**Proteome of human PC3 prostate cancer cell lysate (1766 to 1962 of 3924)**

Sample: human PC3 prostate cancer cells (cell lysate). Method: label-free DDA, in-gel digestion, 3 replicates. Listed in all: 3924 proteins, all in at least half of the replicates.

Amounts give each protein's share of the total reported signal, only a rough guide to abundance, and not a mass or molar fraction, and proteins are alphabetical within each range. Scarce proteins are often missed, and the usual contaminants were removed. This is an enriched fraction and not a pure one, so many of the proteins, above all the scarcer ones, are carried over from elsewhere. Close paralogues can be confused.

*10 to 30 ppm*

| Symbol | Name | Usual location |
| --- | --- | --- |
| AAAS | Aladin | nucleus and nuclear pore complex |
| AARS2 | Alanine--tRNA ligase, mitochondrial | mitochondrion |
| ABCD3 | ATP-binding cassette sub-family D member 3 | peroxisome |
| ACOT9 | Acyl-coenzyme A thioesterase 9, mitochondrial | mitochondrion |
| ADISSP | Adipose-secreted signaling protein | secreted |
| AGPAT5 | 1-acyl-sn-glycerol-3-phosphate acyltransferase epsilon | endoplasmic reticulum and nucleus |
| AK3 | GTP:AMP phosphotransferase AK3, mitochondrial | mitochondrion |
| ALDH6A1 | Methylmalonate-semialdehyde/malonate-semialdehyde dehydrogenase [acylating], mitochondrial | mitochondrion |
| ALG1 | Chitobiosyldiphosphodolichol beta-mannosyltransferase | endoplasmic reticulum |
| APH1A | Gamma-secretase subunit APH-1A | endoplasmic reticulum and Golgi |
| ARMT1 | Damage-control phosphatase ARMT1 |  |
| ARRB1 | Beta-arrestin-1 | cytoplasm and nucleus |
| ATP2C1 | Calcium-transporting ATPase type 2C member 1 | Golgi |
| ATP5PD | ATP synthase peripheral stalk subunit d, mitochondrial | mitochondrion |
| ATP6AP2 | Renin receptor | endoplasmic reticulum and lysosome |
| ATP6V0D1 | V-type proton ATPase subunit d 1 | membrane and lysosome |
| ATP6V1H | V-type proton ATPase subunit H | cytoplasmic vesicle and clathrin-coated vesicle membrane |
| BAG2 | BAG family molecular chaperone regulator 2 |  |
| BCAT2 | Branched-chain-amino-acid aminotransferase, mitochondrial | mitochondrion |
| BCCIP | BRCA2 and CDKN1A-interacting protein | nucleus and cytoplasm |
| BCHE | Cholinesterase | secreted |
| BCS1L | Mitochondrial chaperone BCS1 | mitochondrion |
| BIRC6 | Dual E2 ubiquitin-conjugating enzyme/E3 ubiquitin-protein ligase BIRC6 | Golgi and endosome |
| C11orf54 | Ester hydrolase C11orf54 | nucleus and cytoplasm |
| C11orf68 | UPF0696 protein C11orf68 |  |
| CARMIL1 | F-actin-uncapping protein LRRC16A | cytoplasm and cytoskeleton |
| CASTOR1 | Cytosolic arginine sensor for mTORC1 subunit 1 | cytoplasm and cytosol |
| CBX1 | Chromobox protein homolog 1 | nucleus |
| CDC42BPA | Serine/threonine-protein kinase MRCK alpha | cytoplasm and cell projection |
| CEBPZ | CCAAT/enhancer-binding protein zeta | nucleus |
| CFB | Complement factor B | secreted and cell surface |
| CISD1 | CDGSH iron-sulfur domain-containing protein 1 | mitochondrion |
| CLDN3 | Claudin-3 | cell junction and tight junction |
| CNTNAP1 | Contactin-associated protein 1 | membrane and cell junction |
| COG1 | Conserved oligomeric Golgi complex subunit 1 | Golgi |
| COPS8 | COP9 signalosome complex subunit 8 | cytoplasm and nucleus |
| CRYL1 | Lambda-crystallin homolog | cytoplasm |
| CRYZL1 | Quinone oxidoreductase-like protein 1 | early endosome |
| CTBP2 | C-terminal-binding protein 2 | nucleus and synapse |
| CTPS2 | CTP synthase 2 |  |
| CYP51A1 | Lanosterol 14-alpha demethylase | endoplasmic reticulum and microsome membrane |
| DARS2 | Aspartate--tRNA ligase, mitochondrial | mitochondrion |
| DCUN1D1 | DCN1-like protein 1 | nucleus and cytoplasm |
| DDAH2 | Putative hydrolase DDAH2 | cytoplasm and mitochondrion |
| DDX24 | ATP-dependent RNA helicase DDX24 | cytoplasm and nucleus |
| DHODH | Dihydroorotate dehydrogenase (quinone), mitochondrial | mitochondrion |
| DIP2C | Disco-interacting protein 2 homolog C |  |
| DYNLL1 | Dynein light chain 1, cytoplasmic | cytoplasm and cytoskeleton |
| ECI2 | Enoyl-CoA delta isomerase 2 | mitochondrion and peroxisome |
| EI24 | Etoposide-induced protein 2.4 homolog | nucleus and cytoplasm |
| EIF2AK2 | Interferon-induced, double-stranded RNA-activated protein kinase | cytoplasm and nucleus |
| EIF3K | Eukaryotic translation initiation factor 3 subunit K | nucleus and cytoplasm |
| ENAH | Protein enabled homolog | cytoplasm and cytoskeleton |
| EPS15L1 | Epidermal growth factor receptor substrate 15-like 1 | cell membrane and nucleus |
| FBXO22 | F-box only protein 22 | cytoplasm and nucleus |
| FHL1 | Four and a half LIM domains protein 1 | cytoplasm and nucleus |
| FKBP8 | Peptidyl-prolyl cis-trans isomerase FKBP8 | mitochondrion |
| FOCAD | Focadhesin | cell junction and focal adhesion |
| FUBP1 | Far upstream element-binding protein 1 | nucleus |
| GEMIN4 | Gem-associated protein 4 | cytoplasm and nucleus |
| GGCX | Vitamin K-dependent gamma-carboxylase | endoplasmic reticulum |
| GLB1 | Beta-galactosidase | lysosome and cytoplasm |
| GNE | Bifunctional UDP-N-acetylglucosamine 2-epimerase/N-acetylmannosamine kinase | cytoplasm and cytosol |
| GNL3 | Guanine nucleotide-binding protein-like 3 | nucleus and nucleolus |
| GOLGA2 | Golgin subfamily A member 2 | Golgi and endoplasmic reticulum |
| GOPC | Golgi-associated PDZ and coiled-coil motif-containing protein | cytoplasm and Golgi |
| GPS1 | COP9 signalosome complex subunit 1 | cytoplasm and nucleus |
| GPX4 | Phospholipid hydroperoxide glutathione peroxidase GPX4 | mitochondrion and cytoplasm |
| GUK1 | Guanylate kinase | photoreceptor inner segment and cytoplasm |
| H3-3A | Histone H3.3 | nucleus and chromosome |
| HCCS | Holocytochrome c-type synthase | mitochondrion and membrane |
| HMBS | Porphobilinogen deaminase | cytoplasm and cytosol |
| HNRNPH3 | Heterogeneous nuclear ribonucleoprotein H3 | nucleus |
| HSD17B2 | 17-beta-hydroxysteroid dehydrogenase type 2 | endoplasmic reticulum |
| HSPA12A | Heat shock 70 kDa protein 12A | cytoplasm and nucleus |
| INF2 | Inverted formin-2 | cytoplasm and perinuclear region |
| ISOC2 | Isochorismatase domain-containing protein 2 | cytoplasm and nucleus |
| ITCH | E3 ubiquitin-protein ligase Itchy homolog | cell membrane and cytoplasm |
| KRR1 | KRR1 small subunit processome component homolog | nucleus and nucleolus |
| LMAN2L | VIP36-like protein | endoplasmic reticulum and Golgi |
| LTN1 | E3 ubiquitin-protein ligase listerin | cytoplasm and cytosol |
| MCCC2 | Methylcrotonoyl-CoA carboxylase beta chain, mitochondrial | mitochondrion |
| METAP1 | Methionine aminopeptidase 1 | cytoplasm |
| MGAT5 | Alpha-1,6-mannosylglycoprotein 6-beta-N-acetylglucosaminyltransferase A | Golgi and secreted |
| MIX23 | Protein MIX23 |  |
| MMAA | Methylmalonic aciduria type A protein, mitochondrial | mitochondrion and cytoplasm |
| MPST | 3-mercaptopyruvate sulfurtransferase | cytoplasm and mitochondrion |
| MRTO4 | mRNA turnover protein 4 homolog | nucleus and nucleolus |
| MTHFD2 | Bifunctional methylenetetrahydrofolate dehydrogenase/cyclohydrolase, mitochondrial | mitochondrion |
| MUC5B | Mucin-5B | secreted |
| MYO5A | Unconventional myosin-Va |  |
| NARS2 | Asparaginyl-tRNA synthetase | mitochondrion |
| NBEA | Neurobeachin | cytoplasm and membrane |
| NCOA5 | Nuclear receptor coactivator 5 | nucleus |
| NDRG1 | Protein NDRG1 | cytoplasm and cytosol |
| NDRG2 | Protein NDRG2 | cytoplasm and perinuclear region |
| NDUFA13 | NADH dehydrogenase [ubiquinone] 1 alpha subcomplex subunit 13 | mitochondrion and nucleus |
| NEDD4L | E3 ubiquitin-protein ligase NEDD4-like | cytoplasm and Golgi |
| NFS1 | Cysteine desulfurase | mitochondrion and cytoplasm |
| NHERF1 | Na(+)/H(+) exchange regulatory cofactor NHE-RF1 | cytoplasm and apical cell membrane |
| NIBAN1 | Protein Niban 1 | cytoplasm and membrane |
| NT5DC1 | 5'-nucleotidase domain-containing protein 1 |  |
| NUDT2 | Bis(5'-nucleosyl)-tetraphosphatase [asymmetrical] |  |
| NUP214 | Nuclear pore complex protein Nup214 | nucleus and nuclear pore complex |
| PAAF1 | Proteasomal ATPase-associated factor 1 |  |
| PAPOLA | Poly(A) polymerase alpha | cytoplasm and nucleus |
| PCID2 | PCI domain-containing protein 2 | cytoplasm and nucleus |
| PDCD4 | Programmed cell death protein 4 | nucleus and cytoplasm |
| PFKFB4 | 6-phosphofructo-2-kinase/fructose-2,6-bisphosphatase 4 |  |
| PICALM | Phosphatidylinositol-binding clathrin assembly protein | cell membrane and membrane |
| PKP1 | Plakophilin-1 | cell junction and desmosome |
| PLCB3 | 1-phosphatidylinositol 4,5-bisphosphate phosphodiesterase beta-3 | cytoplasm and membrane |
| PLXNA1 | Plexin-A1 | cell membrane |
| PM20D2 | Xaa-Arg dipeptidase |  |
| PMVK | Phosphomevalonate kinase | cytoplasm and cytosol |
| POGLUT3 | Protein O-glucosyltransferase 3 | endoplasmic reticulum |
| PON2 | Serum paraoxonase/arylesterase 2 | membrane |
| PPP1R7 | Protein phosphatase 1 regulatory subunit 7 | nucleus |
| PRKCA | Protein kinase C alpha type | cytoplasm and cell membrane |
| PRKCI | Protein kinase C iota type | cytoplasm and membrane |
| PRPSAP2 | Phosphoribosyl pyrophosphate synthase-associated protein 2 |  |
| PRRC2A | Protein PRRC2A | cytoplasm and nucleus |
| PRUNE2 | Protein prune homolog 2 | cytoplasm |
| PSMB9 | Proteasome subunit beta type-9 | cytoplasm and nucleus |
| PSME3 | Proteasome activator complex subunit 3 | nucleus and cytoplasm |
| PTPN11 | Tyrosine-protein phosphatase non-receptor type 11 | cytoplasm and nucleus |
| PTPRS | Receptor-type tyrosine-protein phosphatase S | cell membrane and cell projection |
| PTRH2 | Peptidyl-tRNA hydrolase 2, mitochondrial | mitochondrion |
| PURA | Transcriptional activator protein Pur-alpha | nucleus |
| PYCR2 | Pyrroline-5-carboxylate reductase 2 | cytoplasm and mitochondrion |
| PYCR3 | Pyrroline-5-carboxylate reductase 3 | cytoplasm |
| RAB8A | Ras-related protein Rab-8A | cell membrane and Golgi |
| RASA1 | Ras GTPase-activating protein 1 | cytoplasm |
| RBM12 | RNA-binding protein 12 | nucleus |
| RBM28 | RNA-binding protein 28 | nucleus and nucleolus |
| RBM4 | RNA-binding protein 4 | nucleus and nucleolus |
| RELA | Transcription factor p65 | nucleus and cytoplasm |
| RNF139 | E3 ubiquitin-protein ligase RNF139 | endoplasmic reticulum |
| RNF40 | E3 ubiquitin-protein ligase BRE1B | nucleus |
| RPL13 | Large ribosomal subunit protein eL13 | cytoplasm |
| RPL23 | Large ribosomal subunit protein uL14 | cytoplasm |
| RPRD1B | Regulation of nuclear pre-mRNA domain-containing protein 1B | nucleus |
| RPS10 | Small ribosomal subunit protein eS10 | cytoplasm and nucleus |
| RPS19 | Small ribosomal subunit protein eS19 | cytoplasm and nucleus |
| RRS1 | Ribosome biogenesis regulatory protein homolog | nucleus and nucleolus |
| SCFD1 | Sec1 family domain-containing protein 1 | cytoplasm and endoplasmic reticulum |
| SCPEP1 | Retinoid-inducible serine carboxypeptidase | secreted |
| SCRN1 | Secernin-1 | cytoplasm |
| SDC4 | Syndecan-4 | membrane and secreted |
| SEC16A | Protein transport protein Sec16A | endoplasmic reticulum and Golgi |
| SEC24A | Protein transport protein Sec24A | cytoplasmic vesicle and copii-coated vesicle membrane |
| SEC62 | Translocation protein SEC62 | endoplasmic reticulum |
| SEPTIN10 | Septin-10 | cytoplasm and cytoskeleton |
| SERPINB1 | Leukocyte elastase inhibitor | secreted and cytoplasm |
| SF3A3 | Splicing factor 3A subunit 3 | nucleus |
| SF3B4 | Splicing factor 3B subunit 4 | nucleus |
| SGPP1 | Sphingosine-1-phosphate phosphatase 1 | endoplasmic reticulum and cell membrane |
| SLC12A7 | Solute carrier family 12 member 7 | cell membrane |
| SLC25A10 | Mitochondrial dicarboxylate carrier | mitochondrion |
| SLC30A6 | Zinc transporter 6 | Golgi |
| SLC7A1 | High affinity cationic amino acid transporter 1 | cell membrane |
| SMPD4 | Sphingomyelin phosphodiesterase 4 | endoplasmic reticulum and Golgi |
| SNRPA1 | U2 small nuclear ribonucleoprotein A' | nucleus |
| SPCS2 | Signal peptidase complex subunit 2 | endoplasmic reticulum |
| SPNS1 | Protein spinster homolog 1 | lysosome and mitochondrion |
| SRI | Sorcin | cytoplasm and sarcoplasmic reticulum membrane |
| SRSF3 | Serine/arginine-rich splicing factor 3 | nucleus and cytoplasm |
| SSR1 | Translocon-associated protein subunit alpha | endoplasmic reticulum |
| SUGT1 | Protein SGT1 homolog | cytoplasm and nucleus |
| SUN1 | SUN domain-containing protein 1 | nucleus |
| SYVN1 | E3 ubiquitin-protein ligase synoviolin | endoplasmic reticulum |
| TATDN1 | Deoxyribonuclease TATDN1 | nucleus |
| TEX10 | Testis-expressed protein 10 | nucleus and nucleoplasm |
| TIA1 | Cytotoxic granule associated RNA binding protein TIA1 | nucleus and cytoplasm |
| TMBIM1 | Protein lifeguard 3 | membrane and lysosome |
| TMED2 | Transmembrane emp24 domain-containing protein 2 | cytoplasmic vesicle membrane and cytoplasmic vesicle |
| TRAPPC4 | Trafficking protein particle complex subunit 4 | postsynaptic cell membrane and Golgi |
| TSG101 | Tumor susceptibility gene 101 protein | cytoplasm and early endosome membrane |
| TUBB2B | Tubulin beta-2B chain | cytoplasm and cytoskeleton |
| TUBB4A | Tubulin beta-4A chain | cytoplasm and cytoskeleton |
| TXLNA | Alpha-taxilin |  |
| UCHL3 | Ubiquitin carboxyl-terminal hydrolase isozyme L3 | cytoplasm |
| USP13 | Ubiquitin carboxyl-terminal hydrolase 13 | cytoplasm |
| USP47 | Ubiquitin carboxyl-terminal hydrolase 47 | cytoplasm |
| UTP4 | U3 small nucleolar RNA-associated protein 4 homolog | nucleus and nucleolus |
| VASP | Vasodilator-stimulated phosphoprotein | cytoplasm and cytoskeleton |
| VCPIP1 | Deubiquitinating protein VCPIP1 | nucleus and cytoplasm |
| VPS11 | Vacuolar protein sorting-associated protein 11 homolog | endosome and late endosome membrane |
| VPS13C | Intermembrane lipid transfer protein VPS13C | mitochondrion and lipid droplet |
| VPS33A | Vacuolar protein sorting-associated protein 33A | cytoplasmic vesicle and late endosome membrane |
| VPS41 | Vacuolar protein sorting-associated protein 41 homolog | endosome membrane and late endosome membrane |
| VPS53 | Vacuolar protein sorting-associated protein 53 homolog | Golgi and endosome membrane |
| WDR11 | WD repeat-containing protein 11 | cytoplasm and cytoskeleton |
| WDR12 | Ribosome biogenesis protein WDR12 | nucleus and nucleolus |
| XAB2 | Pre-mRNA-splicing factor SYF1 | nucleus |
| XPO4 | Exportin-4 | cytoplasm and nucleus |
| ZFYVE1 | Zinc finger FYVE domain-containing protein 1 | Golgi and endoplasmic reticulum |